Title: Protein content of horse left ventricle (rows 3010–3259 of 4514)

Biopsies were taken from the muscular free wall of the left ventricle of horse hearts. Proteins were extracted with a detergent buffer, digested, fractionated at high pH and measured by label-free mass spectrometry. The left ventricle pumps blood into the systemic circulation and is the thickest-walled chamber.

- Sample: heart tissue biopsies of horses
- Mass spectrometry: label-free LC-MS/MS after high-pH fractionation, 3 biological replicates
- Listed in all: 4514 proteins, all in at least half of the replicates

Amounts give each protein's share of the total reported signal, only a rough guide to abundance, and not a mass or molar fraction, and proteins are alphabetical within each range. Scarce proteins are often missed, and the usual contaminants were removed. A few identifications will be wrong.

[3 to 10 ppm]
{"symbol": "ABCD3", "description": "ATP-binding cassette, sub-family D (ALD), member 3"}
{"symbol": "ABCF3", "description": "ATP-binding cassette, sub-family F (GCN20), member 3"}
{"symbol": "ACBD6", "description": "LHX4 antisense RNA 1"}
{"symbol": "ACE", "description": "Uncharacterized protein"}
{"symbol": "ACOT8", "description": "acyl-CoA thioesterase 8"}
{"symbol": "ACOX1", "description": "acyl-CoA oxidase 1, palmitoyl"}
{"symbol": "ACP2", "description": "acid phosphatase 2, lysosomal"}
{"symbol": "ACSL5", "description": "acyl-CoA synthetase long-chain family member 5"}
{"symbol": "ACTR3B", "description": "Uncharacterized protein"}
{"symbol": "AGFG1", "description": "ArfGAP with FG repeats 1"}
{"symbol": "AGPAT1", "description": "1-acylglycerol-3-phosphate O-acyltransferase 1"}
{"symbol": "AGPAT5", "description": "1-acylglycerol-3-phosphate O-acyltransferase 5"}
{"symbol": "AGRN", "description": "agrin"}
{"symbol": "AGTRAP", "description": "angiotensin II receptor-associated protein"}
{"symbol": "AHCYL1", "description": "adenosylhomocysteinase-like 1"}
{"symbol": "AIDA", "description": "axin interactor, dorsalization associated"}
{"symbol": "ALAS1", "description": "aminolevulinate, delta-, synthase 1"}
{"symbol": "ANKMY2", "description": "ankyrin repeat and MYND domain containing 2"}
{"symbol": "ANKRD17", "description": "ankyrin repeat domain 17"}
{"symbol": "ARF6", "description": "ADP-ribosylation factor 6"}
{"symbol": "ARFGEF1", "description": "ADP-ribosylation factor guanine nucleotide-exchange factor 1 (brefeldin A-inhibited)"}
{"symbol": "ARHGEF2", "description": "Rho/Rac guanine nucleotide exchange factor (GEF) 2"}
{"symbol": "ATG5", "description": "autophagy related 5"}
{"symbol": "ATP13A1", "description": "ATPase type 13A1"}
{"symbol": "ATPAF2", "description": "ATP synthase mitochondrial F1 complex assembly factor 2"}
{"symbol": "BABAM1", "description": "Uncharacterized protein"}
{"symbol": "BANF1", "description": "barrier to autointegration factor 1"}
{"symbol": "BRK1", "description": "BRICK1, SCAR/WAVE actin-nucleating complex subunit"}
{"symbol": "C1orf50", "description": "chromosome 1 open reading frame 50"}
{"symbol": "C8B", "description": "complement component 8, beta polypeptide"}
{"symbol": "CALCOCO1", "description": "calcium binding and coiled-coil domain 1"}
{"symbol": "CAPG", "description": "capping protein (actin filament), gelsolin-like"}
{"symbol": "CAPZA1", "description": "capping protein (actin filament) muscle Z-line, alpha 1"}
{"symbol": "CARD19", "description": "chromosome 9 open reading frame 89"}
{"symbol": "CBX1", "description": "chromobox homolog 1"}
{"symbol": "CCDC115", "description": "coiled-coil domain containing 115"}
{"symbol": "CCDC186", "description": "coiled-coil domain containing 186"}
{"symbol": "CCDC25", "description": "coiled-coil domain containing 25"}
{"symbol": "CD58", "description": "CD58 molecule"}
{"symbol": "CDH19", "description": "cadherin 19, type 2"}
{"symbol": "CEP170", "description": "centrosomal protein 170kDa"}
{"symbol": "CHCHD8", "description": "cytochrome c oxidase assembly factor 4 homolog (S. cerevisiae)"}
{"symbol": "CHN1", "description": "chimerin 1"}
{"symbol": "CLPTM1", "description": "cleft lip and palate associated transmembrane protein 1"}
{"symbol": "CNPY3", "description": "canopy FGF signaling regulator 3"}
{"symbol": "CNTFR", "description": "ciliary neurotrophic factor receptor"}
{"symbol": "COLEC12", "description": "collectin sub-family member 12"}
{"symbol": "COPG2", "description": "coatomer protein complex, subunit gamma 2"}
{"symbol": "CPPED1", "description": "calcineurin-like phosphoesterase domain containing 1"}
{"symbol": "CPSF6", "description": "cleavage and polyadenylation specific factor 6, 68kDa"}
{"symbol": "CRBN", "description": "cereblon"}
{"symbol": "CSRP2", "description": "cysteine and glycine-rich protein 2"}
{"symbol": "CTDP1", "description": "CTD (carboxy-terminal domain, RNA polymerase II, polypeptide A) phosphatase, subunit 1"}
{"symbol": "CUEDC1", "description": "CUE domain containing 1"}
{"symbol": "CUEDC2", "description": "CUE domain containing 2"}
{"symbol": "CYBRD1", "description": "cytochrome b reductase 1"}
{"symbol": "DAPK3", "description": "death-associated protein kinase 3"}
{"symbol": "DCTN5", "description": "dynactin 5 (p25)"}
{"symbol": "DCTN6", "description": "Dynactin subunit 6-like protein"}
{"symbol": "DCUN1D2", "description": "DCN1, defective in cullin neddylation 1, domain containing 2"}
{"symbol": "DDRGK1", "description": "DDRGK domain containing 1"}
{"symbol": "DDX5", "description": "DEAD (Asp-Glu-Ala-Asp) box helicase 5"}
{"symbol": "DMAC2", "description": "ATP5S-like"}
{"symbol": "DNAJB1", "description": "DnaJ (Hsp40) homolog, subfamily B, member 1"}
{"symbol": "DNLZ", "description": "DNL-type zinc finger"}
{"symbol": "DOCK9", "description": "dedicator of cytokinesis 9"}
{"symbol": "DOHH", "description": "deoxyhypusine hydroxylase/monooxygenase"}
{"symbol": "DPP9", "description": "dipeptidyl-peptidase 9"}
{"symbol": "DSCR3", "description": "Down syndrome critical region gene 3"}
{"symbol": "DYNLT1", "description": "dynein, light chain, Tctex-type 1"}
{"symbol": "EIF2B3", "description": "Translation initiation factor eIF-2B subunit gamma-like protein"}
{"symbol": "EIF3M", "description": "eukaryotic translation initiation factor 3, subunit M"}
{"symbol": "EIF4G3", "description": "eukaryotic translation initiation factor 4 gamma, 3"}
{"symbol": "EMC3", "description": "ER membrane protein complex subunit 3"}
{"symbol": "ENSECAG00000002016", "description": "Uncharacterized protein"}
{"symbol": "ENSECAG00000003914", "description": "Uncharacterized protein"}
{"symbol": "ENSECAG00000004567", "description": "Mitochondrial carrier triple repeat protein-like protein"}
{"symbol": "ENSECAG00000005359", "description": "Uncharacterized protein"}
{"symbol": "ENSECAG00000010117", "description": "Uncharacterized protein"}
{"symbol": "ENSECAG00000010615", "description": "Uncharacterized protein"}
{"symbol": "ENSECAG00000015906", "description": "Uncharacterized protein"}
{"symbol": "ENSECAG00000020675", "description": "Uncharacterized protein"}
{"symbol": "EPS8", "description": "epidermal growth factor receptor pathway substrate 8"}
{"symbol": "ERI3", "description": "ERI1 exoribonuclease family member 3"}
{"symbol": "EXOC5", "description": "exocyst complex component 5"}
{"symbol": "EXOC6B", "description": "exocyst complex component 6B"}
{"symbol": "FAM114A1", "description": "family with sequence similarity 114, member A1"}
{"symbol": "FARP1", "description": "FERM, RhoGEF (ARHGEF) and pleckstrin domain protein 1 (chondrocyte-derived)"}
{"symbol": "FBXO7", "description": "F-box protein 7"}
{"symbol": "FHIT", "description": "fragile histidine triad"}
{"symbol": "FNBP1L", "description": "formin binding protein 1-like"}
{"symbol": "FRZB", "description": "frizzled-related protein"}
{"symbol": "FUNDC1", "description": "FUN14 domain containing 1"}
{"symbol": "GFPT1", "description": "glutamine--fructose-6-phosphate transaminase 1"}
{"symbol": "GGA2", "description": "golgi-associated, gamma adaptin ear containing, ARF binding protein 2"}
{"symbol": "GNAI1", "description": "guanine nucleotide binding protein (G protein), alpha inhibiting activity polypeptide 1"}
{"symbol": "GNL1", "description": "guanine nucleotide binding protein-like 1"}
{"symbol": "GOLGA2", "description": "Uncharacterized protein"}
{"symbol": "GOLGA5", "description": "golgin A5"}
{"symbol": "GPAT3", "description": "1-acylglycerol-3-phosphate O-acyltransferase 9"}
{"symbol": "GPC4", "description": "glypican 4"}
{"symbol": "GRK2", "description": "Uncharacterized protein"}
{"symbol": "GSTA3", "description": "Uncharacterized protein"}
{"symbol": "H2AFY", "description": "H2A histone family, member Y"}
{"symbol": "HACD1", "description": "protein tyrosine phosphatase-like (proline instead of catalytic arginine), member A"}
{"symbol": "HCLS1", "description": "hematopoietic cell-specific Lyn substrate 1"}
{"symbol": "HDAC7", "description": "histone deacetylase 7"}
{"symbol": "HIVEP1", "description": "human immunodeficiency virus type I enhancer binding protein 1"}
{"symbol": "HRAS", "description": "Harvey rat sarcoma viral oncogene homolog"}
{"symbol": "IVNS1ABP", "description": "influenza virus NS1A binding protein"}
{"symbol": "JCAD", "description": ""}
{"symbol": "JPT2", "description": "hematological and neurological expressed 1-like"}
{"symbol": "KIF1B", "description": "kinesin family member 1B"}
{"symbol": "KIF3B", "description": "kinesin family member 3B"}
{"symbol": "KLC2", "description": "kinesin light chain 2"}
{"symbol": "KLHL22", "description": "kelch-like family member 22"}
{"symbol": "LPCAT3", "description": "lysophosphatidylcholine acyltransferase 3"}
{"symbol": "LSM1", "description": "LSM1, U6 small nuclear RNA associated"}
{"symbol": "LSM5", "description": "LSM5 homolog, U6 small nuclear RNA associated (S. cerevisiae)"}
{"symbol": "LTF", "description": "Equus caballus lactotransferrin (LTF), mRNA."}
{"symbol": "LYRM9", "description": "Uncharacterized protein"}
{"symbol": "LYZ", "description": "lysozyme"}
{"symbol": "LZTFL1", "description": "leucine zipper transcription factor-like 1"}
{"symbol": "MAGOH", "description": "mago-nashi homolog, proliferation-associated (Drosophila)"}
{"symbol": "MAN2A2", "description": "mannosidase, alpha, class 2A, member 2"}
{"symbol": "MAP2", "description": "microtubule-associated protein 2"}
{"symbol": "MAST4", "description": "microtubule associated serine/threonine kinase family member 4"}
{"symbol": "MON2", "description": "MON2 homolog (S. cerevisiae)"}
{"symbol": "MPP6", "description": "membrane protein, palmitoylated 6 (MAGUK p55 subfamily member 6)"}
{"symbol": "MRM3", "description": "RNA methyltransferase like 1"}
{"symbol": "MRPL42", "description": "mitochondrial ribosomal protein L42"}
{"symbol": "MRPL51", "description": "mitochondrial ribosomal protein L51"}
{"symbol": "MRPL52", "description": "mitochondrial ribosomal protein L52"}
{"symbol": "MRPS18C", "description": "mitochondrial ribosomal protein S18C"}
{"symbol": "MTR", "description": "5-methyltetrahydrofolate-homocysteine methyltransferase"}
{"symbol": "MUC15", "description": "mucin 15, cell surface associated"}
{"symbol": "NAV1", "description": "neuron navigator 1"}
{"symbol": "NCLN", "description": "nicalin"}
{"symbol": "NMRAL1", "description": "NmrA-like family domain containing 1"}
{"symbol": "NPC1", "description": "Niemann-Pick disease, type C1"}
{"symbol": "NUBP1", "description": "nucleotide binding protein 1"}
{"symbol": "NUCB2", "description": "nucleobindin 2"}
{"symbol": "NUDT13", "description": "nudix (nucleoside diphosphate linked moiety X)-type motif 13"}
{"symbol": "NUDT18", "description": "nudix (nucleoside diphosphate linked moiety X)-type motif 18"}
{"symbol": "NUDT6", "description": "nudix (nucleoside diphosphate linked moiety X)-type motif 6"}
{"symbol": "NUP214", "description": "nucleoporin 214kDa"}
{"symbol": "NUP43", "description": "nucleoporin 43kDa"}
{"symbol": "NUP62", "description": "nucleoporin 62kDa"}
{"symbol": "OARD1", "description": "O-acyl-ADP-ribose deacylase 1"}
{"symbol": "OSBPL2", "description": "oxysterol binding protein-like 2"}
{"symbol": "OSBPL3", "description": "oxysterol binding protein-like 3"}
{"symbol": "OTUD6B", "description": "OTU domain containing 6B"}
{"symbol": "PATL1", "description": "protein associated with topoisomerase II homolog 1 (yeast)"}
{"symbol": "PCNA", "description": "Proliferating cell nuclear antigen"}
{"symbol": "PDZD8", "description": "Uncharacterized protein"}
{"symbol": "PELO", "description": "pelota homolog (Drosophila)"}
{"symbol": "PGLYRP2", "description": "peptidoglycan recognition protein 2"}
{"symbol": "PKIG", "description": "protein kinase (cAMP-dependent, catalytic) inhibitor gamma"}
{"symbol": "PLEKHO2", "description": "Uncharacterized protein"}
{"symbol": "PLOD1", "description": "procollagen-lysine, 2-oxoglutarate 5-dioxygenase 1"}
{"symbol": "PON2", "description": "paraoxonase 2"}
{"symbol": "PPM1G", "description": "Uncharacterized protein"}
{"symbol": "PPP6R3", "description": "Equus caballus protein phosphatase 6, regulatory subunit 3 (SAPS3), mRNA."}
{"symbol": "PPTC7", "description": "PTC7 protein phosphatase homolog (S. cerevisiae)"}
{"symbol": "PRMT1", "description": "protein arginine methyltransferase 1"}
{"symbol": "PRPF40A", "description": "PRP40 pre-mRNA processing factor 40 homolog A (S. cerevisiae)"}
{"symbol": "PRPF6", "description": "pre-mRNA processing factor 6"}
{"symbol": "PSMB10", "description": "proteasome (prosome, macropain) subunit, beta type, 10"}
{"symbol": "PSMB9", "description": "proteasome (prosome, macropain) subunit, beta type, 9"}
{"symbol": "PSMG3", "description": "proteasome (prosome, macropain) assembly chaperone 3"}
{"symbol": "PTS", "description": "6-pyruvoyltetrahydropterin synthase"}
{"symbol": "PYROXD2", "description": "pyridine nucleotide-disulphide oxidoreductase domain 2"}
{"symbol": "RAB22A", "description": "RAB22A, member RAS oncogene family"}
{"symbol": "RAB5A", "description": "RAB5A, member RAS oncogene family"}
{"symbol": "RABL3", "description": "RAB, member of RAS oncogene family-like 3"}
{"symbol": "RBFOX2", "description": "RNA binding protein, fox-1 homolog (C. elegans) 2"}
{"symbol": "RBM17", "description": "RNA binding motif protein 17"}
{"symbol": "RBM26", "description": "RNA binding motif protein 26"}
{"symbol": "RBSN", "description": "zinc finger, FYVE domain containing 20"}
{"symbol": "REPS1", "description": "RALBP1 associated Eps domain containing 1"}
{"symbol": "RETREG1", "description": "family with sequence similarity 134, member B"}
{"symbol": "RINT1", "description": "RAD50 interactor 1"}
{"symbol": "RNF214", "description": "ring finger protein 214"}
{"symbol": "RPA2", "description": "replication protein A2, 32kDa"}
{"symbol": "RPS6KA5", "description": "ribosomal protein S6 kinase, 90kDa, polypeptide 5"}
{"symbol": "RRAGC", "description": "Uncharacterized protein"}
{"symbol": "RUFY3", "description": "RUN and FYVE domain containing 3"}
{"symbol": "RWDD4", "description": "RWD domain containing 4"}
{"symbol": "SBF1", "description": "SET binding factor 1"}
{"symbol": "SEC24A", "description": "SEC24 family member A"}
{"symbol": "SEC61A2", "description": "Sec61 alpha 2 subunit (S. cerevisiae)"}
{"symbol": "SELH", "description": "Equus caballus selenoprotein H (SELH), mRNA."}
{"symbol": "SERPINB10", "description": "Equus caballus serpin peptidase inhibitor, clade B (ovalbumin), member 10 (SERPINB10), mRNA."}
{"symbol": "SFXN4", "description": "sideroflexin 4"}
{"symbol": "SHANK3", "description": ""}
{"symbol": "SIRT4", "description": "sirtuin 4"}
{"symbol": "SLC25A42", "description": "solute carrier family 25, member 42"}
{"symbol": "SLC6A2", "description": "solute carrier family 6 (neurotransmitter transporter), member 2"}
{"symbol": "SMARCC2", "description": "SWI/SNF related, matrix associated, actin dependent regulator of chromatin, subfamily c, member 2"}
{"symbol": "SMIM8", "description": "Uncharacterized protein"}
{"symbol": "SNCG", "description": "synuclein, gamma (breast cancer-specific protein 1)"}
{"symbol": "SNRNP40", "description": "small nuclear ribonucleoprotein 40kDa (U5)"}
{"symbol": "SNX7", "description": "sorting nexin 7"}
{"symbol": "SON", "description": "Uncharacterized protein"}
{"symbol": "SPON1", "description": "spondin 1, extracellular matrix protein"}
{"symbol": "SRP14", "description": "signal recognition particle 14kDa (homologous Alu RNA binding protein)"}
{"symbol": "SRSF4", "description": "serine/arginine-rich splicing factor 4"}
{"symbol": "STAM2", "description": "signal transducing adaptor molecule (SH3 domain and ITAM motif) 2"}
{"symbol": "STMN2", "description": "stathmin 2"}
{"symbol": "STX8", "description": "syntaxin 8"}
{"symbol": "SYN2", "description": "synapsin II"}
{"symbol": "TAF15", "description": "TAF15 RNA polymerase II, TATA box binding protein (TBP)-associated factor, 68kDa"}
{"symbol": "TBCC", "description": "tubulin folding cofactor C"}
{"symbol": "TCERG1", "description": "transcription elongation regulator 1"}
{"symbol": "TEPSIN", "description": "ENTH domain containing 2"}
{"symbol": "TIMM23", "description": "Uncharacterized protein"}
{"symbol": "TMEM159", "description": "transmembrane protein 159"}
{"symbol": "TMEM33", "description": "transmembrane protein 33"}
{"symbol": "TMEM70", "description": "transmembrane protein 70"}
{"symbol": "TOMM34", "description": "translocase of outer mitochondrial membrane 34"}
{"symbol": "TOP3B", "description": "topoisomerase (DNA) III beta"}
{"symbol": "TOR1AIP1", "description": "torsin A interacting protein 1"}
{"symbol": "TOR1B", "description": "torsin family 1, member B (torsin B)"}
{"symbol": "TRAPPC12", "description": "trafficking protein particle complex 12"}
{"symbol": "TRIP6", "description": "thyroid hormone receptor interactor 6"}
{"symbol": "UBE2G1", "description": "ubiquitin-conjugating enzyme E2G 1"}
{"symbol": "UBQLN4", "description": "ubiquilin 4"}
{"symbol": "UBR1", "description": "ubiquitin protein ligase E3 component n-recognin 1"}
{"symbol": "UBXN10", "description": "UBX domain protein 10"}
{"symbol": "UMPS", "description": "Uncharacterized protein"}
{"symbol": "UPRT", "description": "uracil phosphoribosyltransferase (FUR1) homolog (S. cerevisiae)"}
{"symbol": "UXS1", "description": "UDP-glucuronate decarboxylase 1"}
{"symbol": "VAC14", "description": "Vac14 homolog (S. cerevisiae)"}
{"symbol": "VCAM1", "description": "vascular cell adhesion molecule 1"}
{"symbol": "VCPIP1", "description": "Uncharacterized protein"}
{"symbol": "VPS11", "description": "vacuolar protein sorting 11 homolog (S. cerevisiae)"}
{"symbol": "VTI1B", "description": "vesicle transport through interaction with t-SNAREs 1B"}
{"symbol": "VWA5A", "description": "von Willebrand factor A domain containing 5A"}
{"symbol": "WASL", "description": "Wiskott-Aldrich syndrome-like"}
{"symbol": "WBP11", "description": "WW domain binding protein 11"}
{"symbol": "WDR13", "description": "WD repeat domain 13"}
{"symbol": "WDR26", "description": "WD repeat domain 26"}
{"symbol": "WDR73", "description": "WD repeat domain 73"}
{"symbol": "WIPF1", "description": "WAS/WASL interacting protein family, member 1"}
{"symbol": "WIPI1", "description": "WD repeat domain, phosphoinositide interacting 1"}
{"symbol": "WNK2", "description": "WNK lysine deficient protein kinase 2"}
{"symbol": "XIRP2", "description": "xin actin-binding repeat containing 2"}
{"symbol": "YTHDF1", "description": "YTH domain family, member 1"}
{"symbol": "YTHDF3", "description": "YTH domain family, member 3"}
{"symbol": "ZRANB2", "description": "zinc finger, RAN-binding domain containing 2"}